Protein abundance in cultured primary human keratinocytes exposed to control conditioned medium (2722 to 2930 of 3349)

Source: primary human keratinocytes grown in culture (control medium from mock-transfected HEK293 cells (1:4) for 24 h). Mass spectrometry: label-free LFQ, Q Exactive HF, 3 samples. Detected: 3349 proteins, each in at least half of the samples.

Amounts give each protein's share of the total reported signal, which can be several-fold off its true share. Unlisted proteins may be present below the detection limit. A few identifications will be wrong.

gene name,protein id,protein,abundance (ppm),detected in
ODR4,Q5SWX8,Protein odr-4 homolog,33,3/3
BET1,O15155,BET1 homolog,33,3/3
ZFPL1,O95159,Zinc finger protein-like 1,32,3/3
HSD17B7,P56937,3-keto-steroid reductase/17-beta-hydroxysteroid dehydrogenase 7,32,3/3
LCP1,P13796,Plastin-2,32,3/3
ARMC6,Q6NXE6,Armadillo repeat-containing protein 6,32,3/3
AFAP1L2,Q8N4X5,Actin filament-associated protein 1-like 2,32,3/3
HLA-C,P10321,"HLA class I histocompatibility antigen, C alpha chain",32,3/3
MRPS9,P82933,Small ribosomal subunit protein uS9m,32,3/3
EXOSC10,Q01780,Exosome complex component 10,32,3/3
PRPF4,O43172,U4/U6 small nuclear ribonucleoprotein Prp4,32,3/3
RIMOC1,A6NDU8,RAB7A-interacting MON1-CCZ1 complex subunit 1,32,3/3
COG5,Q9UP83,Conserved oligomeric Golgi complex subunit 5,32,3/3
ISCU,Q9H1K1,Iron-sulfur cluster assembly enzyme ISCU,32,3/3
UTP6,Q9NYH9,U3 small nucleolar RNA-associated protein 6 homolog,32,3/3
XPO5,Q9HAV4,Exportin-5,32,3/3
RIPK1,Q13546,Receptor-interacting serine/threonine-protein kinase 1,32,3/3
PIGS,Q96S52,GPI-anchor transamidase component PIGS,32,3/3
EPHX1,P07099,Epoxide hydrolase 1,32,3/3
MPC2,O95563,Mitochondrial pyruvate carrier 2,32,3/3
BABAM1,Q9NWV8,BRISC and BRCA1-A complex member 1,32,2/3
CYGB,Q8WWM9,Cytoglobin,32,3/3
SSH3,Q8TE77,Protein phosphatase Slingshot homolog 3,32,3/3
ORMDL3,Q8N138,ORM1-like protein 3,32,3/3
PQBP1,O60828,Polyglutamine-binding protein 1,32,3/3
MRPS11,P82912,Small ribosomal subunit protein uS11m,32,3/3
FUNDC2,Q9BWH2,FUN14 domain-containing protein 2,32,3/3
CDC16,Q13042,Cell division cycle protein 16 homolog,32,3/3
UBE3A,Q05086,Ubiquitin-protein ligase E3A,32,3/3
HEATR1,Q9H583,HEAT repeat-containing protein 1,32,3/3
ZNF706,Q9Y5V0,Zinc finger protein 706,32,3/3
TBC1D23,Q9NUY8,TBC1 domain family member 23,32,3/3
NAA25,Q14CX7,"N-alpha-acetyltransferase 25, NatB auxiliary subunit",32,3/3
FRYL,O94915,Protein furry homolog-like,32,3/3
TEX2,Q8IWB9,Testis-expressed protein 2,32,3/3
CLNS1A,P54105,Methylosome subunit pICln,32,3/3
C12orf57,Q99622,Protein C10,32,3/3
CBS,P35520,Cystathionine beta-synthase,32,3/3
FASTKD5,Q7L8L6,"FAST kinase domain-containing protein 5, mitochondrial",32,3/3
CES2,O00748,Cocaine esterase,32,3/3
PURB,Q96QR8,Transcriptional regulator protein Pur-beta,32,3/3
TTC27,Q6P3X3,Tetratricopeptide repeat protein 27,32,3/3
GET4,Q7L5D6,Golgi to ER traffic protein 4 homolog,31,3/3
GOLGA5,Q8TBA6,Golgin subfamily A member 5,31,3/3
NUP160,Q12769,Nuclear pore complex protein Nup160,31,3/3
ZC3HAV1,Q7Z2W4,Zinc finger CCCH-type antiviral protein 1,31,3/3
QTRT1,Q9BXR0,Queuine tRNA-ribosyltransferase catalytic subunit 1,31,3/3
RBBP9,O75884,Serine hydrolase RBBP9,31,3/3
MRPS14,O60783,Small ribosomal subunit protein uS14m,31,3/3
STK4,Q13043,Serine/threonine-protein kinase 4,31,3/3
SRRM2,Q9UQ35,Serine/arginine repetitive matrix protein 2,31,3/3
LSM1,O15116,U6 snRNA-associated Sm-like protein LSm1,31,3/3
FDX1,P10109,"Adrenodoxin, mitochondrial",31,2/3
MRPS17,Q9Y2R5,Small ribosomal subunit protein uS17m,31,3/3
TFPI2,P48307,Tissue factor pathway inhibitor 2,31,3/3
PEX19,P40855,Peroxisomal biogenesis factor 19,31,3/3
RAVER1,Q8IY67,Ribonucleoprotein PTB-binding 1,31,3/3
RRP9,O43818,U3 small nucleolar RNA-interacting protein 2,31,3/3
RFC4,P35249,Replication factor C subunit 4,31,3/3
SRPK1,Q96SB4,SRSF protein kinase 1,31,3/3
PLCD1,P51178,"1-phosphatidylinositol 4,5-bisphosphate phosphodiesterase delta-1",31,3/3
OGFR,Q9NZT2,Opioid growth factor receptor,31,3/3
ACOT8,O14734,Acyl-coenzyme A thioesterase 8,31,3/3
ZPR1,O75312,Zinc finger protein ZPR1,31,3/3
MAP2,P11137,Microtubule-associated protein 2,31,3/3
ACTR10,Q9NZ32,Actin-related protein 10,31,3/3
PRKAB1,Q9Y478,5'-AMP-activated protein kinase subunit beta-1,31,3/3
TMF1,P82094,TATA element modulatory factor,31,3/3
ARIH1,Q9Y4X5,E3 ubiquitin-protein ligase ARIH1,31,3/3
PANK4,Q9NVE7,4'-phosphopantetheine phosphatase,31,3/3
CALB1,P05937,Calbindin,31,3/3
DNAJA4,Q8WW22,DnaJ homolog subfamily A member 4,31,3/3
MAP3K20,Q9NYL2,Mitogen-activated protein kinase kinase kinase 20,31,3/3
RWDD1,Q9H446,RWD domain-containing protein 1,31,3/3
IRGQ,Q8WZA9,Immunity-related GTPase family Q protein,31,3/3
MGAT2,Q10469,"Alpha-1,6-mannosyl-glycoprotein 2-beta-N-acetylglucosaminyltransferase",31,3/3
DHTKD1,Q96HY7,2-oxoadipate dehydrogenase complex component E1,31,3/3
FPGS,Q05932,"Folylpolyglutamate synthase, mitochondrial",31,3/3
EMC10,Q5UCC4,ER membrane protein complex subunit 10,31,3/3
SPG21,Q9NZD8,Maspardin,31,3/3
STRN4,Q9NRL3,Striatin-4,31,3/3
CD276,Q5ZPR3,CD276 antigen,31,2/3
KIZ,Q2M2Z5,Centrosomal protein kizuna,30,3/3
NFS1,Q9Y697,Cysteine desulfurase,30,3/3
PAK1,Q13153,Serine/threonine-protein kinase PAK 1,30,3/3
MRPL15,Q9P015,Large ribosomal subunit protein uL15m,30,3/3
DGLUCY,Q7Z3D6,"D-glutamate cyclase, mitochondrial",30,3/3
OCRL,Q01968,Inositol polyphosphate 5-phosphatase OCRL,30,3/3
MOSPD2,Q8NHP6,Motile sperm domain-containing protein 2,30,3/3
KLC2,Q9H0B6,Kinesin light chain 2,30,3/3
MRPL19,P49406,Large ribosomal subunit protein bL19m,30,3/3
QTRT2,Q9H974,Queuine tRNA-ribosyltransferase accessory subunit 2,30,3/3
AKT1,P31749,RAC-alpha serine/threonine-protein kinase,30,3/3
TMEM245,Q9H330,Transmembrane protein 245,30,3/3
RAB12,Q6IQ22,Ras-related protein Rab-12,30,3/3
STX8,Q9UNK0,Syntaxin-8,30,3/3
UBXN6,Q9BZV1,UBX domain-containing protein 6,30,3/3
LPXN,O60711,Leupaxin,30,3/3
DBT,P11182,"Lipoamide acyltransferase component of branched-chain alpha-keto acid dehydrogenase complex, mitochondrial",30,3/3
PDXDC1,Q6P996,Pyridoxal-dependent decarboxylase domain-containing protein 1,30,3/3
MICAL1,Q8TDZ2,[F-actin]-monooxygenase MICAL1,30,3/3
GPR107,Q5VW38,Protein GPR107,30,3/3
TRIR,Q9BQ61,Telomerase RNA component interacting RNase,30,3/3
NIP7,Q9Y221,60S ribosome subunit biogenesis protein NIP7 homolog,30,3/3
ABCB7,O75027,"Iron-sulfur clusters transporter ABCB7, mitochondrial",30,3/3
ALG1,Q9BT22,Chitobiosyldiphosphodolichol beta-mannosyltransferase,30,3/3
FASTKD2,Q9NYY8,"FAST kinase domain-containing protein 2, mitochondrial",30,3/3
CCDC22,O60826,Coiled-coil domain-containing protein 22,30,3/3
NUDT2,P50583,Bis(5'-nucleosyl)-tetraphosphatase [asymmetrical],30,3/3
SREK1,Q8WXA9,Splicing regulatory glutamine/lysine-rich protein 1,30,3/3
COA6,Q5JTJ3,Cytochrome c oxidase assembly factor 6 homolog,30,3/3
TTPAL,Q9BTX7,Alpha-tocopherol transfer protein-like,30,3/3
DERL1,Q9BUN8,Derlin-1,29,3/3
MRPL13,Q9BYD1,Large ribosomal subunit protein uL13m,29,3/3
TRA2A,Q13595,Transformer-2 protein homolog alpha,29,3/3
KCMF1,Q9P0J7,E3 ubiquitin-protein ligase KCMF1,29,3/3
CBL,P22681,E3 ubiquitin-protein ligase CBL,29,3/3
CARMIL1,Q5VZK9,F-actin-uncapping protein LRRC16A,29,3/3
NFKB1,P19838,Nuclear factor NF-kappa-B p105 subunit,29,3/3
MPI,P34949,Mannose-6-phosphate isomerase,29,3/3
STXBP3,O00186,Syntaxin-binding protein 3,29,3/3
ARK2N,Q96B23,Protein ARK2N,29,2/3
MSH2,P43246,DNA mismatch repair protein Msh2,29,3/3
CCDC43,Q96MW1,Coiled-coil domain-containing protein 43,29,3/3
RBMS1,P29558,"RNA-binding motif, single-stranded-interacting protein 1",29,2/3
SORL1,Q92673,Sortilin-related receptor,29,3/3
YRDC,Q86U90,Threonylcarbamoyl-AMP synthase,29,3/3
LUC7L,Q9NQ29,Putative RNA-binding protein Luc7-like 1,29,3/3
ADAM10,O14672,Disintegrin and metalloproteinase domain-containing protein 10,29,3/3
TIMMDC1,Q9NPL8,"Complex I assembly factor TIMMDC1, mitochondrial",29,3/3
ALG9,Q9H6U8,"Alpha-1,2-mannosyltransferase ALG9",29,3/3
FNTB,P49356,Protein farnesyltransferase subunit beta,29,3/3
BCKDHA,P12694,"2-oxoisovalerate dehydrogenase subunit alpha, mitochondrial",29,3/3
VPS26B,Q4G0F5,Vacuolar protein sorting-associated protein 26B,29,3/3
SMARCA1,P28370,SWI/SNF-related matrix-associated actin-dependent regulator of chromatin subfamily A member 1,29,3/3
UBAP1,Q9NZ09,Ubiquitin-associated protein 1,29,3/3
USP10,Q14694,Ubiquitin carboxyl-terminal hydrolase 10,29,3/3
CDC23,Q9UJX2,Cell division cycle protein 23 homolog,29,3/3
CAPNS2,Q96L46,Calpain small subunit 2,29,3/3
MRPL16,Q9NX20,Large ribosomal subunit protein uL16m,29,3/3
HP1BP3,Q5SSJ5,Heterochromatin protein 1-binding protein 3,29,3/3
LGALSL,Q3ZCW2,Galectin-related protein,29,3/3
GALK2,Q01415,N-acetylgalactosamine kinase,29,3/3
NUBP2,Q9Y5Y2,Cytosolic Fe-S cluster assembly factor NUBP2,29,3/3
HPCA/HPCAL1/NCALD,P84074,Neuron-specific calcium-binding protein hippocalcin,29,3/3
PRKCD,Q05655,Protein kinase C delta type,28,3/3
PIK3C3,Q8NEB9,Phosphatidylinositol 3-kinase catalytic subunit type 3,28,3/3
RANBP2,P49792,E3 SUMO-protein ligase RanBP2,28,3/3
RBM17,Q96I25,Splicing factor 45,28,3/3
MPHOSPH10,O00566,U3 small nucleolar ribonucleoprotein protein MPP10,28,3/3
TBC1D2,Q9BYX2,TBC1 domain family member 2A,28,3/3
MCM7,P33993,DNA replication licensing factor MCM7,28,3/3
PDZD8,Q8NEN9,PDZ domain-containing protein 8,28,3/3
ALG2,Q9H553,"Alpha-1,3/1,6-mannosyltransferase ALG2",28,3/3
SLC44A2,Q8IWA5,Choline transporter-like protein 2,28,3/3
LTN1,O94822,E3 ubiquitin-protein ligase listerin,28,3/3
RAB43,Q86YS6,Ras-related protein Rab-43,28,3/3
SARS2,Q9NP81,"Serine--tRNA ligase, mitochondrial",28,3/3
SPPL2A,Q8TCT8,Signal peptide peptidase-like 2A,28,3/3
DCAF13,Q9NV06,DDB1- and CUL4-associated factor 13,28,3/3
MAD1L1,Q9Y6D9,Mitotic spindle assembly checkpoint protein MAD1,28,3/3
PGGT1B,P53609,Geranylgeranyl transferase type-1 subunit beta,28,3/3
SSU72,Q9NP77,RNA polymerase II subunit A C-terminal domain phosphatase SSU72,28,3/3
CYP27B1,O15528,"25-hydroxyvitamin D-1 alpha hydroxylase, mitochondrial",28,3/3
GIT1,Q9Y2X7,ARF GTPase-activating protein GIT1,28,3/3
MVB12A,Q96EY5,Multivesicular body subunit 12A,28,3/3
HLA-B,P01889,"HLA class I histocompatibility antigen, B alpha chain",28,3/3
EPN2,O95208,Epsin-2,28,2/3
RBM42,Q9BTD8,RNA-binding protein 42,28,3/3
AASS,Q9UDR5,"Alpha-aminoadipic semialdehyde synthase, mitochondrial",28,3/3
NUP188,Q5SRE5,Nucleoporin NUP188,28,3/3
POLR1D,P0DPB6,DNA-directed RNA polymerases I and III subunit RPAC2,28,3/3
MOB3A/MOB3B,Q96BX8,MOB kinase activator 3A,28,3/3
PUS7,Q96PZ0,Pseudouridylate synthase 7 homolog,28,3/3
FKBP10,Q96AY3,Peptidyl-prolyl cis-trans isomerase FKBP10,28,3/3
NOP14,P78316,Nucleolar protein 14,28,3/3
ROCK2,O75116,Rho-associated protein kinase 2,27,3/3
MCM2,P49736,DNA replication licensing factor MCM2,27,3/3
WASHC3,Q9Y3C0,WASH complex subunit 3,27,3/3
ERC1,Q8IUD2,ELKS/Rab6-interacting/CAST family member 1,27,3/3
SPINT1,O43278,Kunitz-type protease inhibitor 1,27,3/3
HSD17B8,Q92506,(3R)-3-hydroxyacyl-CoA dehydrogenase,27,3/3
EPS15,P42566,Epidermal growth factor receptor substrate 15,27,3/3
MTMR1,Q13613,Phosphatidylinositol-3-phosphate phosphatase MTMR1,27,3/3
CUL5,Q93034,Cullin-5,27,3/3
NECTIN1,Q15223,Nectin-1,27,3/3
EPB41L2,O43491,Band 4.1-like protein 2,27,3/3
H1-0,P07305,Histone H1.0,27,3/3
NOL9,Q5SY16,Polynucleotide 5'-hydroxyl-kinase NOL9,27,3/3
NME3,Q13232,Nucleoside diphosphate kinase 3,27,3/3
WFS1,O76024,Wolframin,27,3/3
UBQLN4,Q9NRR5,Ubiquilin-4,27,3/3
SHC1,P29353,SHC-transforming protein 1,27,3/3
NEDD4L,Q96PU5,E3 ubiquitin-protein ligase NEDD4-like,27,3/3
TMEM126A,Q9H061,Transmembrane protein 126A,27,3/3
SRSF4,Q08170,Serine/arginine-rich splicing factor 4,27,3/3
NUP107,P57740,Nuclear pore complex protein Nup107,27,3/3
GOPC,Q9HD26,Golgi-associated PDZ and coiled-coil motif-containing protein,27,3/3
NCAPD2,Q15021,Condensin complex subunit 1,27,3/3
MLST8,Q9BVC4,Target of rapamycin complex subunit LST8,27,3/3
COG3,Q96JB2,Conserved oligomeric Golgi complex subunit 3,27,3/3
FLYWCH2,Q96CP2,FLYWCH family member 2,27,3/3
COG6,Q9Y2V7,Conserved oligomeric Golgi complex subunit 6,27,3/3
TRMT6,Q9UJA5,tRNA (adenine(58)-N(1))-methyltransferase non-catalytic subunit TRM6,27,3/3
OS9,Q13438,Protein OS-9,27,3/3
BLMH,Q13867,Bleomycin hydrolase,27,3/3
FBXO22,Q8NEZ5,F-box only protein 22,27,3/3
ABCF3,Q9NUQ8,ATP-binding cassette sub-family F member 3,27,3/3
RARS2,Q5T160,"Probable arginine--tRNA ligase, mitochondrial",27,3/3